Cavia porcellus Pdlim1 PDZ and LIM domain protein 1 [XP_003479807.1]

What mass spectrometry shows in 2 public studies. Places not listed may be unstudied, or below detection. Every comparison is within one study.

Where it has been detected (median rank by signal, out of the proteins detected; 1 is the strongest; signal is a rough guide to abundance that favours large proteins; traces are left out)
* choroid | rank 1200 of 6700 (1 study)
* sclera | rank 2800 of 6100 (1 study)

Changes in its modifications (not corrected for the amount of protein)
* S187 phosphorylation (XP_003479807.1): left ventricle free wall of guinea pig hearts | aortic constriction plus isoproterenol heart failure vs sham control | 1.9× higher (n=4)
* S187 phosphorylation (XP_003479807.1): left ventricle free wall of guinea pig hearts | SB p38 inhibitor treatment vs no inhibitor, both in aortic constriction plus isoproterenol heart failure | 2.1× lower (n=4)
* S90 phosphorylation (XP_003479807.1): left ventricle free wall of guinea pig hearts | aortic constriction plus isoproterenol heart failure vs sham control | 1.7× lower (n=4)